Rattus norvegicus Unconventional myosin-VIIb (Myo7b) [A0A0G2K3A7]

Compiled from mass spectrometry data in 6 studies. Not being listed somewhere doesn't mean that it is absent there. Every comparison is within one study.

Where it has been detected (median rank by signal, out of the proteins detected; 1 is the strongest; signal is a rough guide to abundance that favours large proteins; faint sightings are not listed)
• urine  rank 240 of 1900 (1 study)
• kidney  rank 1400 of 7300 (3 studies, 1300 to 2100)
• kidney tubules  rank 1800 of 5900 (1 study)
• NR8383 cells  rank 1900 of 6000 (1 study)
• glomerulus  rank 2200 of 6200 (1 study)
• INS-1E cells  rank 4300 of 10000 (1 study)

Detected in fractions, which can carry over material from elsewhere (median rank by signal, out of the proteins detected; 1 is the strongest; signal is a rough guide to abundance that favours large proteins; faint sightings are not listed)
• INS-1E cells, cytoplasm  rank 2000 of 6800 (1 study)

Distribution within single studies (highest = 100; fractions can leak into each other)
• fractions of INS-1E cells: cytoplasm 100, whole 32, nucleus 27, membranes 7

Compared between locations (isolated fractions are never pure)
• Rattus norvegicus INS-1E cells; cytoplasm vs total lysate: 2.5-fold higher (n=3)
• Rattus norvegicus INS-1E cells; membrane fraction vs total lysate: 5.3-fold lower (n=3)
• Rattus norvegicus; lung vs kidney: quantified only in kidney (n=4)
• Rattus norvegicus; testis vs kidney: quantified only in kidney (n=4)